Trypanosoma cruzi C4B63_4g171, Putative enoyl-CoA hydratase, mitochondrial [A0A2V2VZS5]

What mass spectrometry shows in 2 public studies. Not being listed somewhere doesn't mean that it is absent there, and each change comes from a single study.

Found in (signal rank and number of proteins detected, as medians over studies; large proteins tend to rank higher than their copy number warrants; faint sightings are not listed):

cultured cells (Trypanosoma cruzi with Rattus norvegicus); rank 450 of 3100 (1 study)
cultured cells; rank 1000 of 3200 (1 study)

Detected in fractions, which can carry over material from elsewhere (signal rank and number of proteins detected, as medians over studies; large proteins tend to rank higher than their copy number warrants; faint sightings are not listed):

cultured cells, soluble fraction; rank 540 of 2000 (1 study)

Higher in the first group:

metacyclic trypomastigotes vs epimastigotes — Trypanosoma cruzi Sylvio X10 metacyclic trypomastigotes purified from culture vs Trypanosoma cruzi Sylvio X10 epimastigotes from axenic culture — 1.4x (n=4)
amastigotes vs epimastigotes — Trypanosoma cruzi Sylvio X10 amastigotes purified from infected H9-C2 cardiomyocyte cultures vs Trypanosoma cruzi Sylvio X10 epimastigotes from axenic culture — 2.5x (n=4)